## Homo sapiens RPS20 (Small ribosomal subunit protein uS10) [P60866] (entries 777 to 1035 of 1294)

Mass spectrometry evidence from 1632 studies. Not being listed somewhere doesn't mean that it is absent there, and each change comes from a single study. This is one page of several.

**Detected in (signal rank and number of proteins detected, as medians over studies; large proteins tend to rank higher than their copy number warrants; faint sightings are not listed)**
craniopharyngioma: rank 1000 of 3600 (1 study)
SiHa cells: rank 640 of 1400 (1 study)
right atrial appendage: rank 1100 of 3900 (1 study)
cultured breast cell line: rank 1400 of 6900 (1 study)
SNU-C5 cells (Homo sapiens with Escherichia coli): rank 1600 of 9100 (1 study)
SW480 and SW620 cells: rank 1000 of 3700 (1 study)
iPSC-derived dopaminergic neurons: rank 1600 of 8800 (1 study)
RMG-1 cells: rank 870 of 2500 (1 study)
gingival crevicular fluid (Homo sapiens with microbial community): rank 860 of 2500 (1 study)
SUIT-2.028 cells: rank 730 of 1700 (1 study)
uterine fluid: rank 860 of 2400 (1 study)
Hs68 cells: rank 590 of 1200 (1 study)
seminal vesicle: rank 750 of 1800 (1 study)
amygdala: rank 720 of 1700 (1 study)
bone marrow stromal stem cells: rank 1100 of 3700 (1 study)
follicular fluid: rank 550 of 980 (1 study)
BJ fibroblasts: rank 880 of 2500 (1 study)
prostate tumor xenograft: rank 690 of 1500 (1 study)
MRC-5 cells (Homo sapiens with Simian adenovirus Y25 with Severe acute respiratory syndrome coronavirus 2): rank 1400 of 5900 (1 study)
lymph node: rank 810 of 2000 (1 study)
internal thoracic artery endothelial cells: rank 990 of 3000 (1 study)
jejunal mucosa: rank 1400 of 6400 (1 study)
SNU-C5 cells: rank 1600 of 8000 (1 study)
B cells: rank 970 of 2900 (3 studies, 390 to 1600)
jejunal enterocytes: rank 1400 of 6200 (1 study)
HFFF2 cells (Homo sapiens with Human betaherpesvirus 5): rank 1500 of 6800 (1 study)
fibroblasts (Homo sapiens with Human betaherpesvirus 5): rank 1500 of 6900 (1 study)
BT-549 cells: rank 1400 of 5900 (4 studies, 120 to 1900)
liver microtissues: rank 670 of 1300 (1 study)
HCA2 fibroblasts: rank 820 of 2000 (1 study)
pancreatic cancer cell lines: rank 1100 of 3500 (1 study)
intestinal epithelial cell monolayers: rank 1400 of 5500 (1 study)
outer annulus fibrosus: rank 730 of 1500 (1 study)
upper respiratory tract swabs (Homo sapiens with Severe acute respiratory syndrome coronavirus 2): rank 660 of 1200 (1 study)
NB1 cells: rank 1700 of 8300 (2 studies, 290 to 3200)
A549 cells (Homo sapiens with Simian adenovirus Y25 with Severe acute respiratory syndrome coronavirus 2): rank 1500 of 6400 (1 study)
bile: rank 870 of 2000 (2 studies, 690 to 1000)
epithelium overlying fibroblastic foci: rank 970 of 2500 (1 study)
HFFF-TERT fibroblasts (Homo sapiens with Human betaherpesvirus 5): rank 1600 of 7000 (2 studies, 1300 to 1900)
NP/inner annulus fibrosus: rank 610 of 990 (1 study)
D283 Med cells: rank 1900 of 9600 (1 study)
midbrain organoids: rank 1300 of 4400 (2 studies, 1000 to 1600)
urothelial cells (Homo sapiens with BK polyomavirus): rank 1700 of 7500 (1 study)
soleus muscle: rank 1400 of 4700 (2 studies, 1200 to 1600)
urothelial cells: rank 1800 of 7500 (1 study)
blood neutrophils: rank 1300 of 3800 (9 studies, middle half 800 to 1500)
blood: rank 1200 of 3400 (1 study)
heart left ventricle: rank 1500 of 5500 (3 studies, 770 to 2400)
glomerulus: rank 880 of 1800 (5 studies, 480 to 1100)
HFFF2 cells: rank 1700 of 6700 (1 study)
sweat: rank 620 of 900 (1 study)
dermal interstitial fluid: rank 750 of 1300 (1 study)
renal proximal tubular epithelial cells: rank 1800 of 7500 (1 study)
Tig120 fibroblasts: rank 1200 of 3500 (1 study)
renal proximal tubular epithelial cells (Homo sapiens with BK polyomavirus): rank 1800 of 7500 (1 study)
MEL202 R625G-DEG cells: rank 1900 of 7900 (1 study)
urine: rank 1000 of 2300 (1 study)
tubulointerstitium: rank 770 of 1300 (1 study)
olfactory bulb: rank 1200 of 3000 (2 studies, 900 to 1500)
inner annulus fibrosus: rank 670 of 970 (1 study)
small airway: rank 1100 of 2600 (1 study)
intervertebral disc: rank 820 of 1400 (1 study)
HCCLM3 cells: rank 1700 of 5800 (1 study)
temporal cortex: rank 1600 of 5300 (1 study)
lymphoblastoid cells: rank 1400 of 3600 (2 studies, 840 to 1900)
acute myeloid leukemia cells: rank 1500 of 4300 (1 study)
peripheral blood mononuclear cells: rank 1700 of 5900 (5 studies, 120 to 2400)
temporal artery: rank 1500 of 4200 (1 study)
mesangial cells: rank 1900 of 6800 (1 study)
A549-hACE2 cells (Homo sapiens with Severe acute respiratory syndrome coronavirus 2): rank 1900 of 6700 (1 study)
RD cells (Homo sapiens with Enterovirus A71): rank 1200 of 2600 (1 study)
A549-hACE2 cells: rank 1900 of 6700 (1 study)
VM-Cub-1 cells: rank 1100 of 2400 (1 study)
left atrial appendage: rank 1100 of 2200 (1 study)
fibroblasts (Homo sapiens with Murine respirovirus): rank 2000 of 7300 (1 study)
retinal pigment epithelium: rank 2000 of 7100 (1 study)
carotid artery: rank 1100 of 2200 (1 study)
iris: rank 1300 of 2800 (1 study)
frontal cortex: rank 1600 of 4100 (3 studies, 1100 to 2100)
giant cell tumor of bone cells: rank 2000 of 7000 (1 study)
osteosarcoma cells: rank 2000 of 7100 (1 study)
medulla oblongata: rank 1300 of 2900 (1 study)
iPSC-derived neural cells: rank 2300 of 8300 (1 study)
prefrontal cortex: rank 1000 of 1600 (3 studies, 860 to 2200)
myospheres: rank 1300 of 2500 (1 study)
nasal mucosa: rank 1200 of 2400 (2 studies, 270 to 2200)
Patu-T cells: rank 1300 of 2800 (1 study)
occipital artery: rank 1700 of 4200 (1 study)
synovial membrane: rank 2200 of 7000 (1 study)
MCF7 and T47D cells: rank 2200 of 7400 (1 study)
GP2d cells: rank 2000 of 6200 (1 study)
organotypic epidermis: rank 2200 of 6700 (1 study)
iPSC-derived neuronal cells: rank 2300 of 7600 (1 study)
valve interstitial cells: rank 2300 of 7600 (1 study)
RC-K8 cells: rank 2400 of 7800 (1 study)
dental plaque (microbial community with Homo sapiens): rank 1400 of 2500 (1 study)
dorsolateral prefrontal cortex: rank 1500 of 2800 (1 study)
ABC-1 cells: rank 1600 of 3300 (1 study)
premotor cortex: rank 1700 of 3700 (1 study)
oocytes: rank 1200 of 1900 (1 study)
mural thrombus: rank 1200 of 1700 (1 study)
motor cortex: rank 1600 of 3000 (1 study)
mitral valve: rank 1600 of 3000 (1 study)
appendix: rank 1300 of 2000 (1 study)
kidney tubulointerstitium: rank 2500 of 6800 (1 study)
testis: rank 1900 of 3900 (2 studies, 410 to 3500)
SGBS preadipocytes: rank 1600 of 2600 (1 study)
NCI-H1568 cells: rank 2700 of 7200 (1 study)
MDA-MB-231-LM2 cells: rank 2400 of 5600 (1 study)
JJN-3 cells: rank 3200 of 8400 (1 study)
WI-38 cells: rank 1800 of 2500 (1 study)
left ventricle myocardium: rank 1900 of 2800 (1 study)
SCaBER cells: rank 2600 of 5400 (1 study)
HFF cells infected with parasites (Toxoplasma gondii with Homo sapiens): rank 2300 of 4000 (1 study)
OCI-Ly1 cells: rank 3500 of 7900 (1 study)
NCI-H929 cells: rank 3700 of 8500 (1 study)
HFFF-TERT fibroblasts (Homo sapiens with human cytomegalovirus): rank 3100 of 5800 (1 study)
iPSC-derived retinal pigment epithelium: rank 3600 of 7600 (1 study)
cervical squamous cell carcinoma cells: rank 3400 of 6300 (1 study)
LM2 cells: rank 3800 of 7400 (1 study)
pleura: rank 3400 of 5500 (1 study)

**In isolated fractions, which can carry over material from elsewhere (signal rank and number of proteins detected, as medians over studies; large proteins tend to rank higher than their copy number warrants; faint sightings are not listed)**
umbilical vein endothelial cells, mitochondria (Homo sapiens with Acinetobacter baumannii): rank 8 of 2600 (1 study)
mammary epithelial cells, ribosomes: rank 6 of 880 (1 study)
IMR-90 cells, insoluble fraction: rank 27 of 7300 (1 study)
HEK293 cells, polysome fractions 11-20: rank 31 of 2300 (1 study)
BLaER1 cells, chromatin: rank 55 of 4800 (1 study)
engineered vascular tissue, ECM-enriched extract (guanidine): rank 72 of 7800 (1 study)
MDS-L cells, nucleus: rank 41 of 2400 (1 study)
HEK293 cells, polysome fractions 9-10: rank 46 of 2900 (1 study)
MDA-MB-231 cells, cytosol: rank 58 of 4200 (1 study)
MDA-MB-231 cells, membranes: rank 61 of 4300 (1 study)
apoptotic bodies, extracellular vesicles: rank 55 of 2200 (1 study)
HEK293 cells, extracellular vesicles: rank 33 of 770 (1 study)
iPSC-derived cardiac fibroblast matrix, decellularized extracellular matrix: rank 94 of 5700 (1 study)
RPE1 cells, DNA-protein cross-links: rank 62 of 2200 (1 study)
NGP cells, plasma membrane: rank 99 of 5500 (1 study)
MDA-MB-231 cells, nucleus: rank 100 of 4600 (1 study)
umbilical vein endothelial cells, mitochondria: rank 81 of 2900 (1 study)
substantia nigra, neuromelanin granules: rank 64 of 1800 (1 study)
HEK293F cells, sucrose cushion pellet: rank 72 of 2000 (1 study)
HEK293 cells, Sarkosyl-soluble fraction: rank 94 of 3300 (1 study)
engineered vascular tissue, soluble extract: rank 150 of 8100 (1 study)
Huh7 cells, polysomes (Homo sapiens with Dengue virus): rank 55 of 880 (1 study)
AC16 cells, extracellular vesicles: rank 84 of 2000 (1 study)
Huh7 cells, polysomes: rank 60 of 990 (1 study)
Huh7 cells, polysomes (Homo sapiens with Poliovirus): rank 61 of 990 (1 study)
fibroblasts, ribosomes: rank 40 of 400 (1 study)
virions (Zaire ebolavirus with Homo sapiens): rank 120 of 3300 (1 study)
Huh7 cells, polysomes (Homo sapiens with Zika virus): rank 64 of 960 (1 study)
U2OS cells, microtubule-enriched residue: rank 110 of 2800 (1 study)
HEK293F cells, cytoplasm: rank 160 of 5700 (1 study)
U2OS cells, mitochondria-enriched membranes: rank 150 of 3900 (1 study)
endothelial cells, extracellular vesicles: rank 86 of 1100 (1 study)
foreskin fibroblasts, cytoplasm: rank 200 of 5900 (1 study)
melanoma cells, 40S ribosomal subunits: rank 56 of 460 (1 study)
16HBE14o- cells, microvesicles: rank 160 of 3800 (1 study)
rhabdomyosarcoma cells, membranes: rank 180 of 4500 (1 study)
MCF7 cells, cytosol: rank 77 of 810 (1 study)
Expi293F cells, ribosomes: rank 56 of 410 (1 study)
SK-OV-3 cells, extracellular vesicles: rank 96 of 1200 (1 study)
coronary artery endothelial cells, nucleus: rank 96 of 1200 (1 study)
HEK293 cells, nucleoplasm: rank 170 of 3700 (2 studies, 150 to 200)
HEK293 cells, cytosol: rank 170 of 3500 (1 study)
SK-N-AS cells, plasma membrane: rank 190 of 4400 (1 study)
HEK293F cells, microsomes: rank 180 of 3500 (1 study)
myeloma plasma cells, cell surface: rank 140 of 2000 (1 study)
SH-SY5Y cells, plasma membrane: rank 210 of 4600 (1 study)
iPSC-derived motor neurons, synaptosomes: rank 180 of 3300 (1 study)
T128 cells, cell surface: rank 170 of 2800 (1 study)
induced pluripotent stem cells, mitochondria-enriched membranes: rank 190 of 3300 (1 study)
NBL-S cells, plasma membrane: rank 230 of 4800 (1 study)
MCF-7 cells, extracellular vesicles: rank 160 of 2400 (2 studies, 110 to 210)
vascular smooth muscle cells, extracellular vesicles: rank 210 of 3900 (1 study)
NLF cells, plasma membrane: rank 220 of 4300 (1 study)
EBV B lymphoblastoid cells, cell surface: rank 180 of 2700 (1 study)
BEAS-2B cells, cytoplasm: rank 210 of 3800 (1 study)
16HBE14o- cells, microvesicles (Homo sapiens with Mycobacteroides abscessus): rank 230 of 4500 (1 study)
KOPN-8 cells, cell surface: rank 160 of 2100 (1 study)
HAP1 cells, mitochondria: rank 180 of 2700 (1 study)
KG-1a cells, SMA-resistant membranes: rank 180 of 2700 (1 study)
HEK293F cells, cytosol: rank 190 of 2900 (1 study)
A549 cells, nucleus: rank 140 of 1500 (1 study)
U2OS cells, mitochondrial membranes: rank 220 of 3600 (1 study)
RPMI 8226 cells, cell surface: rank 200 of 2900 (2 studies, 130 to 280)
induced pluripotent stem cells, culture medium: rank 150 of 1600 (1 study)
SW1353 cells, ribosomes: rank 74 of 360 (1 study)
activated naive B cells, cytoplasm: rank 92 of 560 (1 study)
glioblastoma cells, mitochondria-associated membranes: rank 340 of 7500 (1 study)
NCCIT cells, membranes: rank 230 of 3400 (1 study)
U-87 MG cells, histones: rank 71 of 320 (1 study)
A549 cells, early endosomes (Homo sapiens with Influenza A virus): rank 350 of 7400 (1 study)
Expi293F cells, extracellular vesicles: rank 220 of 2900 (1 study)
kidney organoids, extracellular matrix: rank 240 of 3500 (1 study)
kidney organoids, cellular fraction: rank 260 of 4100 (1 study)
liver, microsomes: rank 260 of 3800 (1 study)
L363 cells, cell surface: rank 230 of 3000 (1 study)
T47D cells, mitochondria: rank 190 of 2100 (1 study)
BEL-1 cells, cell surface: rank 200 of 2300 (1 study)
RS4;11 cells, cell surface: rank 220 of 2600 (1 study)
SK-N-BE(2)-C cells, plasma membrane: rank 300 of 4900 (1 study)
NB-EBC1 cells, plasma membrane: rank 300 of 5000 (1 study)
lung, insoluble fraction: rank 160 of 1400 (1 study)
fibroblasts, mitochondria-enriched membranes: rank 240 of 3100 (1 study)
AMO-1 cells, cell surface: rank 230 of 2600 (3 studies, 140 to 260)
HEK293 cells, exported nanoparticle-condensate complexes: rank 220 of 2500 (1 study)
Jurkat cells, nucleus: rank 200 of 1900 (1 study)
myoblasts, membranes: rank 260 of 3000 (1 study)
trophectoderm stem cells, nanovesicles: rank 210 of 2100 (1 study)
HEK293 cells, culture medium: rank 240 of 2500 (1 study)
H1299 cells, nuclear inclusions: rank 270 of 3300 (1 study)
THP-1 macrophages, culture medium: rank 160 of 1200 (3 studies, 92 to 180)
Jurkat cells, extracellular vesicles: rank 310 of 4100 (2 studies, 150 to 470)
C-33 A cells, cytoplasm: rank 240 of 2300 (1 study)
ARH-77 cells, cell surface: rank 250 of 2500 (1 study)
SH-SY5Y cells, extracellular neuromelanin-like granules: rank 220 of 1900 (1 study)
KE-37 cells, centrosomes: rank 280 of 3000 (1 study)
HaCaT cells, culture medium: rank 180 of 1300 (1 study)
UM-UC-3 cells, extracellular matrix: rank 130 of 650 (1 study)
OE21 cells, culture medium: rank 180 of 1200 (1 study)
MDA-MB-231 cells, mitochondria: rank 240 of 2100 (1 study)
Kelly cells, plasma membrane: rank 310 of 3400 (1 study)
MRC-5 cells, membranes: rank 280 of 2800 (1 study)
cardiac progenitor cells, extracellular vesicles: rank 160 of 880 (1 study)
HEK293 cells, soluble fraction: rank 360 of 4300 (1 study)
16HBE14o- cells, extracellular vesicles: rank 160 of 830 (1 study)
SEM cells, cell surface: rank 270 of 2400 (1 study)
U2OS cells, SDS-insoluble fraction: rank 180 of 1000 (1 study)
T24 cells, extracellular matrix: rank 170 of 880 (1 study)
HUVEC, extracellular matrix deposit: rank 240 of 1700 (1 study)
K562 cells, extracellular vesicles: rank 250 of 1700 (2 studies, 200 to 290)
HL-60 cells, SMA-resistant membranes: rank 220 of 1400 (1 study)
NCI-H358 tumoroids, extracellular matrix extract: rank 300 of 2500 (1 study)
BV-173 cells, cell surface: rank 300 of 2500 (1 study)
HCT116 cells, extracellular vesicles: rank 260 of 1800 (1 study)
liver, RIPA-insoluble fraction: rank 240 of 1600 (1 study)
K562 cells, lysosomes: rank 370 of 3700 (1 study)
REH cells, cell surface: rank 290 of 2300 (1 study)
RPE-1 cells, cell-derived extracellular matrix: rank 220 of 1200 (1 study)
LNCaP cells, extracellular vesicles: rank 380 of 3800 (1 study)
HEK293F cells, nucleus: rank 440 of 5100 (1 study)
iPSC-derived astrocytes, extracellular vesicles (Homo sapiens with JC polyomavirus): rank 380 of 3600 (1 study)
A549 cells, late endosomes (Homo sapiens with Influenza A virus): rank 540 of 7200 (1 study)
TOM-1 cells, cell surface: rank 300 of 2300 (1 study)
HEK293 cells, nucleus: rank 230 of 1200 (1 study)
pancreatic stellate cells, cell surface: rank 280 of 1800 (1 study)
U937 cells, culture medium: rank 310 of 2100 (1 study)
K562 cells, lysosomal insoluble fraction: rank 400 of 3600 (1 study)
MIA PaCa-2 cells, membranes: rank 320 of 2300 (1 study)
brain microvascular endothelial cells, culture medium: rank 280 of 1700 (1 study)
SW480 cells, culture medium: rank 410 of 3700 (2 studies, 410 to 420)
MEG-01 cells, secretome: rank 340 of 2300 (1 study)
fetal cortex cerebroids, soluble ECM fraction: rank 370 of 2800 (1 study)
MM.1S cells, cell surface: rank 380 of 2900 (1 study)
HPDE6-C7 cells, cell-derived extracellular matrix: rank 170 of 570 (1 study)
HEK293T cells, FUS droplets: rank 340 of 2400 (1 study)
liver, low-speed pellet: rank 430 of 3600 (1 study)
MIA PaCa-2 cells, cell surface: rank 260 of 1300 (1 study)
cerebral cortex, microvessels: rank 560 of 6100 (1 study)
SH-SY5Y cells, cell surface: rank 350 of 2300 (1 study)